# Protein content of outer membrane vesicles from wild-type Bacteroides thetaiotaomicron VPI-5482 [1-190 of 760]

Outer membrane vesicles are small spheres that bud from the outer membrane of Gram-negative bacteria and carry surface and periplasmic proteins. Here they were collected from cultures of the human gut symbiont Bacteroides thetaiotaomicron and profiled by label-free proteomics. This species breaks down dietary and host glycans with polysaccharide utilization loci, clusters that encode a SusC-type TonB-dependent transporter, a SusD-type glycan-binding lipoprotein and associated hydrolases.

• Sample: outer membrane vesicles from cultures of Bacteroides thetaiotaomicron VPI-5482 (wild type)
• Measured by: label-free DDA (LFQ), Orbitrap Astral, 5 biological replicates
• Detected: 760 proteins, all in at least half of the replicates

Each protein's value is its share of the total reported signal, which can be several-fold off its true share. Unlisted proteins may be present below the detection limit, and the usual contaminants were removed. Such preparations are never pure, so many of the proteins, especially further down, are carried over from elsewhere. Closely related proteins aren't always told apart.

| rank | gene name | accession | protein | share (%) | found in |
| --- | --- | --- | --- | --- | --- |
| 1 | BT_3742 | Q8A1C4 | DUF5018 domain-containing protein | 4.9 | 5/5 |
| 2 | BT_1762 | Q8A6W4 | SusD homolog | 4.3 | 5/5 |
| 3 | BT_1760 | Q8A6W6 | Glycoside hydrolase family 32 | 3.8 | 5/5 |
| 4 | BT_2438 | Q8A509 | OMP_b-brl domain-containing protein | 3.5 | 5/5 |
| 5 | BT_2437 | Q8A510 | DUF4136 domain-containing protein | 3.3 | 5/5 |
| 6 | BT_1491 | Q8A7N3 | DUF4465 domain-containing protein | 2.6 | 5/5 |
| 7 | BT_1761 | Q8A6W5 | DUF4960 domain-containing protein | 2.6 | 5/5 |
| 8 | BT_1955 | Q8A6C9 | Putative cell wall biogenesis protein | 2.6 | 5/5 |
| 9 | BT_1763 | Q8A6W3 | SusC homolog | 2.5 | 5/5 |
| 10 | BT_0227 | Q8AB83 | OMP_b-brl domain-containing protein | 2.4 | 5/5 |
| 11 | BT_3743 | Q8A1C3 | DUF5018 domain-containing protein | 2.3 | 5/5 |
| 12 | BT_1895 | Q8A6I9 | DUF4430 domain-containing protein | 2 | 5/5 |
| 13 | BT_0506 | Q8AAF9 | Beta-hexosaminidase | 1.8 | 3/5 |
| 14 | BT_3147 | Q8A308 | Fimbrillin family protein | 1.6 | 5/5 |
| 15 | BT_3852 | Q8A119 | Major outer membrane protein OmpA | 1.4 | 5/5 |
| 16 | BT_3413 | Q8A292 | DUF5723 domain-containing protein | 1.3 | 5/5 |
| 17 | BT_3901a | E7MCB0 | Conserved hypothetical membrane protein | 1.3 | 5/5 |
| 18 | BT_4363 | Q89ZL4 | Putative alkaline phosphatase | 1.3 | 5/5 |
| 19 | BT_0177 | Q8ABD3 | NigD-like protein | 1.2 | 5/5 |
| 20 | BT_0656 | Q8AA09 | RHS repeat protein | 1.2 | 5/5 |
| 21 | BT_0645 | Q8AA20 | OMP_b-brl domain-containing protein | 1 | 5/5 |
| 22 | BT_1488 | Q8A7N6 | Putative cell surface protein | 0.94 | 5/5 |
| 23 | BT_4614 | Q89YW7 | META domain-containing protein | 0.9 | 5/5 |
| 24 | BT_1954 | Q8A6D0 | Putative surface layer protein | 0.88 | 5/5 |
| 25 | BT_1896 | Q8A6I8 | Putative cell surface antigen | 0.84 | 5/5 |
| 26 | BT_3958 | Q8A0R3 | SusC homolog | 0.83 | 5/5 |
| 27 | BT_1574 | Q8A7F0 | Putative outer membrane protein | 0.83 | 5/5 |
| 28 | BT_2170 | Q8A5R8 | Lipoprotein | 0.8 | 5/5 |
| 29 | BT_1486 | Q8A7N8 | Quinoprotein amine dehydrogenase-like protein | 0.74 | 5/5 |
| 30 | BT_2260 | Q8A5H9 | Outer membrane protein Omp121 | 0.74 | 5/5 |
| 31 | BT_1487 | Q8A7N7 | Quinonprotein alcohol dehydrogenase-like protein | 0.72 | 5/5 |
| 32 | BT_0646 | Q8AA19 | OMP_b-brl_2 domain-containing protein | 0.69 | 5/5 |
| 33 | BT_3959 | Q8A0R2 | SusD homolog | 0.62 | 5/5 |
| 34 | BT_2753 | Q8A450 | Putative transmembrane protein | 0.6 | 5/5 |
| 35 | BT_3561 | Q8A1U7 | DUF5689 domain-containing protein | 0.6 | 5/5 |
| 36 | BT_2263 | Q8A5H6 | Putative lipoprotein | 0.6 | 5/5 |
| 37 | BT_3727 | Q8A1D9 | DUF6242 domain-containing protein | 0.55 | 5/5 |
| 38 | BT_2264 | Q8A5H5 | Outer membrane protein Omp121 | 0.53 | 5/5 |
| 39 | BT_0316 | Q8AAZ6 | Putative hemin receptor | 0.53 | 5/5 |
| 40 | BT_3949 | Q8A0S2 | DUF4827 domain-containing protein | 0.52 | 5/5 |
| 41 | BT_0410 | Q8AAQ4 | Sporulation related | 0.52 | 5/5 |
| 42 | BT_3568 | Q8A1U0 | SusD homolog | 0.5 | 5/5 |
| 43 | BT_0157 | Q8ABF3 | DUF4251 domain-containing protein | 0.5 | 5/5 |
| 44 | BT_3239 | Q8A2R6 | SusC homolog | 0.47 | 5/5 |
| 45 | BT_2259 | Q8A5I0 | Putative lipoprotein | 0.47 | 5/5 |
| 46 | BT_1956 | Q8A6C8 | Putative cell surface protein | 0.46 | 5/5 |
| 47 | BT_2365 | Q8A577 | SusD homolog | 0.44 | 5/5 |
| 48 | BT_0641 | Q8AA24 | Lipoprotein | 0.44 | 5/5 |
| 49 | BT_3562 | Q8A1U6 | DUF5689 domain-containing protein | 0.43 | 5/5 |
| 50 | BT_3961 | Q8A0R0 | DUF4302 domain-containing protein | 0.43 | 5/5 |
| 51 | BT_1194 | Q8A8H3 | Outer membrane protein, OmpA family | 0.42 | 5/5 |
| 52 | BT_4677 | Q89YQ4 | PepSY_like domain-containing protein | 0.41 | 5/5 |
| 53 | BT_2261 | Q8A5H8 | Lipid-binding hydrolase | 0.41 | 5/5 |
| 54 | BT_3960 | Q8A0R1 | Alpha-1,2-mannosidase-like protein | 0.41 | 5/5 |
| 55 | BT_1579 | Q8A7E5 | DUF4468 domain-containing protein | 0.39 | 5/5 |
| 56 | BT_3745 | Q8A1C1 | PCMD domain-containing protein | 0.38 | 5/5 |
| 57 | BT_3382 | Q8A2C3 | DUF5722 domain-containing protein | 0.37 | 5/5 |
| 58 | BT_p548222 | Q8ABX6 | Lipoprotein | 0.36 | 5/5 |
| 59 | BT_3238 | Q8A2R7 | SusD homolog | 0.36 | 5/5 |
| 60 | BT_2364 | Q8A578 | SusC homolog | 0.36 | 5/5 |
| 61 | susF | G8JZS6 | Outer membrane protein SusF | 0.35 | 5/5 |
| 62 | BT_2262 | Q8A5H7 | DUF5012 domain-containing protein | 0.34 | 5/5 |
| 63 | BT_3987 | Q8A0N4 | Endo-beta-N-acetylglucosaminidase F1 | 0.32 | 5/5 |
| 64 | BT_3744 | Q8A1C2 | OMP_b-brl_2 domain-containing protein | 0.32 | 5/5 |
| 65 | BT_1957 | Q8A6C7 | DUF4465 domain-containing protein | 0.31 | 5/5 |
| 66 | BT_1036 | Q8A8Y1 | Coagulation factor 5/8 type, C-terminal | 0.31 | 5/5 |
| 67 | BT_1552 | Q8A7H2 | SusC homolog | 0.31 | 5/5 |
| 68 | BT_2268 | Q8A5H1 | SusC homolog | 0.3 | 5/5 |
| 69 | BT_2083 | Q8A603 | Lipocalin-like domain-containing protein | 0.29 | 5/5 |
| 70 | BT_4306 | Q89ZS0 | DUF4270 domain-containing protein | 0.29 | 5/5 |
| 71 | BT_3983 | Q8A0N8 | SusC homolog | 0.29 | 5/5 |
| 72 | BT_3569 | Q8A1T9 | SusC homolog | 0.28 | 5/5 |
| 73 | BT_1798 | Q8A6S8 | DUF4925 domain-containing protein | 0.28 | 5/5 |
| 74 | BT_0900 | Q8A9B5 | Putative tetratricopeptide repeat family protein | 0.27 | 5/5 |
| 75 | BT_3740 | Q8A1C6 | Fib_succ_major domain-containing protein | 0.27 | 5/5 |
| 76 | BT_3383 | Q8A2C2 | Homeodomain-like protein | 0.27 | 5/5 |
| 77 | BT_0225 | Q8AB85 | OMP_b-brl domain-containing protein | 0.26 | 5/5 |
| 78 | BT_3259 | Q8A2P6 | DUF3836 domain-containing protein | 0.26 | 5/5 |
| 79 | BT_1799 | Q8A6S7 | Putative vitamin B12 receptor | 0.26 | 5/5 |
| 80 | BT_4660 | Q89YS1 | SusC homolog | 0.26 | 5/5 |
| 81 | BT_3612 | Q8A1P7 | Peptidyl-prolyl cis-trans isomerase (EC 5.2.1.8) | 0.25 | 5/5 |
| 82 | BT_2486 | Q8A4W1 | DUF4988 domain-containing protein | 0.25 | 5/5 |
| 83 | BT_4367 | Q89ZL0 | Putative outer membrane protein | 0.24 | 5/5 |
| 84 | BT_3988 | Q8A0N3 | Putative peptidoglycan bound protein | 0.24 | 5/5 |
| 85 | BT_3984 | Q8A0N7 | SusD homolog | 0.24 | 5/5 |
| 86 | BT_1037 | Q8A8Y0 | Concanavalin A-like lectin/glucanase | 0.24 | 5/5 |
| 87 | BT_0418 | Q8AAP6 | Outer membrane porin F | 0.24 | 5/5 |
| 88 | BT_3237 | Q8A2R8 | Substrate import-associated zinc metallohydrolase lipoprotein | 0.23 | 5/5 |
| 89 | BT_3507 | Q8A201 | DUF4973 domain-containing protein | 0.23 | 5/5 |
| 90 | BT_3724 | Q8A1E2 | Cationic outer membrane protein | 0.23 | 5/5 |
| 91 | BT_3222 | Q8A2T3 | DUF4848 domain-containing protein | 0.22 | 5/5 |
| 92 | BT_3855 | Q8A116 | SusD homolog | 0.22 | 5/5 |
| 93 | BT_4005 | Q8A0L6 | NigD-like protein | 0.22 | 5/5 |
| 94 | BT_1553 | Q8A7H1 | SusD homolog | 0.21 | 5/5 |
| 95 | BT_1039 | Q8A8X8 | SusD homolog | 0.21 | 5/5 |
| 96 | BT_1040 | Q8A8X7 | SusC homolog | 0.2 | 5/5 |
| 97 | BT_4676 | Q89YQ5 | Putative periplasmic protein | 0.2 | 5/5 |
| 98 | BT_3985 | Q8A0N6 | Lipoprotein | 0.2 | 5/5 |
| 99 | BT_1045 | Q8A8X2 | Concanavalin A-like lectin/glucanase | 0.2 | 5/5 |
| 100 | BT_1538 | Q8A7I6 | Peptidoglycan hydrolase | 0.2 | 5/5 |
| 101 | BT_3854 | Q8A117 | SusC homolog | 0.19 | 5/5 |
| 102 | BT_3241 | Q8A2R4 | SusD homolog | 0.19 | 5/5 |
| 103 | BT_1185 | Q8A8I2 | OmpA-related protein | 0.19 | 5/5 |
| 104 | BT_1038 | Q8A8X9 | Putative secreted endoglycosidase | 0.18 | 5/5 |
| 105 | BT_3861 | Q8A110 | Concanavalin A-like lectin/glucanase | 0.18 | 5/5 |
| 106 | BT_3986 | Q8A0N5 | Putative patatin-like protein | 0.17 | 5/5 |
| 107 | BT_1439 | Q8A7T5 | SusD homolog | 0.16 | 5/5 |
| 108 | BT_3148 | Q8A307 | DUF6562 domain-containing protein | 0.16 | 5/5 |
| 109 | BT_3859 | Q8A112 | GxGYxY motif-containing protein | 0.16 | 5/5 |
| 110 | BT_3860 | Q8A111 | Concanavalin A-like lectin/glucanase | 0.16 | 5/5 |
| 111 | BT_2269 | Q8A5H0 | SusD homolog | 0.14 | 5/5 |
| 112 | BT_1502 | Q8A7M2 | DUF4988 domain-containing protein | 0.14 | 5/5 |
| 113 | BT_3236 | Q8A2R9 | DUF4987 domain-containing protein | 0.14 | 5/5 |
| 114 | BT_3723 | Q8A1E3 | Putative outer membrane protein OmpH | 0.14 | 5/5 |
| 115 | BT_2095 | Q8A5Z1 | Putative surface layer protein | 0.14 | 5/5 |
| 116 | BT_3433 | Q8A273 | DUF5119 domain-containing protein | 0.14 | 5/5 |
| 117 | BT_3240 | Q8A2R5 | SusC homolog | 0.14 | 5/5 |
| 118 | BT_1042 | Q8A8X5 | SusC homolog | 0.13 | 5/5 |
| 119 | BT_3381 | Q8A2C4 | DUF5722 domain-containing protein | 0.13 | 5/5 |
| 120 | BT_3788 | Q8A178 | SusC homolog | 0.13 | 5/5 |
| 121 | BT_1573 | Q8A7F1 | Porin-like protein | 0.13 | 5/5 |
| 122 | BT_0317 | Q8AAZ5 | SusC homolog | 0.13 | 5/5 |
| 123 | BT_3856 | Q8A115 | DUF3823 domain-containing protein | 0.13 | 5/5 |
| 124 | BT_3313 | Q8A2J2 | DUF5125 domain-containing protein | 0.13 | 5/5 |
| 125 | BT_3066 | Q8A388 | Peptidase M12B domain-containing protein | 0.13 | 5/5 |
| 126 | BT_3025 | Q8A3C9 | SusD homolog | 0.12 | 5/5 |
| 127 | BT_1007 | Q8A910 | Putative lipoprotein | 0.12 | 5/5 |
| 128 | BT_4246 | Q89ZX5 | SusD homolog | 0.12 | 5/5 |
| 129 | BT_1440 | Q8A7T4 | SusC homolog | 0.12 | 5/5 |
| 130 | BT_3310 | Q8A2J5 | SusC homolog | 0.12 | 5/5 |
| 131 | BT_1044 | Q8A8X3 | Putative secreted endoglycosidase, GH family 18 | 0.12 | 5/5 |
| 132 | susD | Q8A1G2 | Starch-binding protein SusD | 0.12 | 5/5 |
| 133 | BT_2041 | Q8A645 | Bacterial Ig-like domain (Group 2) | 0.12 | 5/5 |
| 134 | BT_0224 | Q8AB86 | Lipocalin-like protein | 0.12 | 5/5 |
| 135 | BT_4724 | Q89YK7 | SusC homolog | 0.12 | 5/5 |
| 136 | BT_3715 | Q8A1F1 | NigD-like protein | 0.11 | 5/5 |
| 137 | BT_3311 | Q8A2J4 | SusD homolog | 0.11 | 5/5 |
| 138 | BT_4244 | Q89ZX7 | Peptidase M60 domain-containing protein | 0.11 | 5/5 |
| 139 | BT_4500 | Q89Z77 | Fimbrillin family protein | 0.11 | 5/5 |
| 140 | BT_4261 | Q89ZW0 | DUF4847 domain-containing protein | 0.1 | 5/5 |
| 141 | BT_1073 | Q8A8U4 | DUF4136 domain-containing protein | 0.1 | 5/5 |
| 142 | BT_3312 | Q8A2J3 | Glucosylceramidase | 0.1 | 5/5 |
| 143 | BT_2676 | Q8A4C7 | OMP_b-brl domain-containing protein | 0.1 | 5/5 |
| 144 | BT_3235 | Q8A2S0 | BACON domain-containing protein | 0.1 | 5/5 |
| 145 | BT_0586 | Q8AA79 | Lipoprotein | 0.1 | 5/5 |
| 146 | BT_2626 | Q8A4H3 | SusC homolog | 0.1 | 5/5 |
| 147 | BT_2624 | Q8A4H5 | DUF4361 domain-containing protein | 0.099 | 5/5 |
| 148 | BT_2239 | Q8A5K0 | Carboxyl-terminal protease | 0.099 | 5/5 |
| 149 | BT_3790 | Q8A176 | DUF4361 domain-containing protein | 0.097 | 5/5 |
| 150 | BT_2758 | Q8A445 | Phosphate-selective porin O and P | 0.097 | 5/5 |
| 151 | BT_3558 | Q8A1V0 | Putative endonuclease | 0.095 | 5/5 |
| 152 | BT_2450 | Q8A4Z7 | DUF4382 domain-containing protein | 0.095 | 5/5 |
| 153 | BT_0323 | Q8AAY9 | OMP_b-brl_2 domain-containing protein | 0.091 | 5/5 |
| 154 | BT_3741 | Q8A1C5 | BACON domain-containing protein | 0.089 | 5/5 |
| 155 | BT_2952 | Q8A3K2 | SusC homolog | 0.089 | 5/5 |
| 156 | BT_0318 | Q8AAZ4 | SusD homolog | 0.086 | 5/5 |
| 157 | BT_3787 | Q8A179 | IPT/TIG domain-containing protein | 0.086 | 5/5 |
| 158 | BT_4048 | Q8A0H3 | DUF1573 domain-containing protein | 0.086 | 5/5 |
| 159 | BT_1490 | Q8A7N4 | YncE family protein | 0.085 | 5/5 |
| 160 | BT_0550 | Q8AAB5 | Putative glycerophosphodiester phosphodiesterase | 0.084 | 5/5 |
| 161 | susE | G8JZT0 | Outer membrane protein SusE | 0.084 | 5/5 |
| 162 | BT_4247 | Q89ZX4 | SusC homolog | 0.083 | 5/5 |
| 163 | BT_2625 | Q8A4H4 | SusD homolog | 0.083 | 5/5 |
| 164 | BT_1043 | Q8A8X4 | SusD homolog | 0.083 | 5/5 |
| 165 | BT_3506 | Q8A202 | SusD homolog | 0.082 | 5/5 |
| 166 | BT_3332 | Q8A2H3 | SusC homolog | 0.081 | 5/5 |
| 167 | BT_4368 | Q89ZK9 | TPR_REGION domain-containing protein | 0.08 | 5/5 |
| 168 | BT_1200 | Q8A8G7 | DUF4251 domain-containing protein | 0.08 | 5/5 |
| 169 | BT_4121 | Q8A0A0 | SusC homolog | 0.08 | 5/5 |
| 170 | BT_1391 | Q8A7Y3 | Bacterial outer membrane protein | 0.079 | 5/5 |
| 171 | BT_1740 | Q8A6Y5 | OMP_b-brl domain-containing protein | 0.077 | 5/5 |
| 172 | BT_3067 | Q8A387 | Quinoprotein amine dehydrogenase | 0.075 | 5/5 |
| 173 | BT_1074 | Q8A8U3 | OMP_b-brl domain-containing protein | 0.072 | 5/5 |
| 174 | BT_1534 | Q8A7J0 | DUF2807 domain-containing protein | 0.072 | 5/5 |
| 175 | BT_4563 | Q89Z14 | Calcium-binding protein P | 0.072 | 5/5 |
| 176 | BT_1072 | Q8A8U5 | DUF4251 domain-containing protein | 0.07 | 5/5 |
| 177 | BT_3331 | Q8A2H4 | SusD homolog | 0.069 | 5/5 |
| 178 | BT_3577 | Q8A1T1 | Putative protease | 0.069 | 5/5 |
| 179 | BT_2094 | Q8A5Z2 | TonB-dependent receptor | 0.068 | 5/5 |
| 180 | BT_0922 | Q8A995 | Putative lipoprotein | 0.068 | 5/5 |
| 181 | BT_0319 | Q8AAZ3 | SusD/RagB family nutrient-binding outer membrane lipoprotein | 0.067 | 5/5 |
| 182 | BT_3789 | Q8A177 | SusD homolog | 0.067 | 5/5 |
| 183 | BT_2081 | Q8A605 | PCMD domain-containing protein | 0.067 | 5/5 |
| 184 | BT_3792 | Q8A174 | Putative alpha-1,6-mannanase | 0.065 | 5/5 |
| 185 | BT_3523 | Q8A1Y5 | Concanavalin A-like lectin/glucanase | 0.065 | 5/5 |
| 186 | BT_3272 | Q8A2N3 | SusD homolog | 0.064 | 5/5 |
| 187 | BT_3242 | Q8A2R3 | Substrate import-associated zinc metallohydrolase lipoprotein | 0.064 | 5/5 |
| 188 | BT_0439 | Q8AAM5 | SusC homolog | 0.063 | 5/5 |
| 189 | BT_2502 | Q8A4U5 | DUF3300 domain-containing protein | 0.062 | 5/5 |
| 190 | susC | Q8A1G1 | TonB-dependent receptor SusC | 0.061 | 5/5 |

Surface lipoproteins, outer membrane beta-barrel proteins and SusC/SusD pairs dominate the top of the list, as expected for outer membrane-derived material. The BT1760–BT1763 cluster, which includes a family 32 glycoside hydrolase of the levan utilization locus, is among the most abundant. Vesicle preparations can also carry some cytoplasmic proteins. Values are each protein's share of the total measured protein signal, not absolute amounts.